# CAV1 (Caveolin-1) in Equus caballus

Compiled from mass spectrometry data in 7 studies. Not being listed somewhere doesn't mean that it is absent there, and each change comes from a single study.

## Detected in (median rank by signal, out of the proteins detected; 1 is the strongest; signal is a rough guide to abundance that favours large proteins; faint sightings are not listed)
- deep digital flexor tendon — no. 190 of 3900 (1 study)
- right ventricle — no. 230 of 4600 (1 study)
- common digital extensor tendon — no. 210 of 3800 (1 study)
- superficial digital flexor tendon — no. 260 of 4600 (1 study)
- right atrium — no. 250 of 3900 (2 studies, 230 to 270)
- left ventricle — no. 300 of 3600 (2 studies, 220 to 370)
- left atrium — no. 320 of 3100 (3 studies, 210 to 970)
- myofibroblasts — no. 920 of 3200 (1 study)
- articular cartilage — no. 880 of 3000 (1 study)
- endometrium — no. 1400 of 2000 (1 study)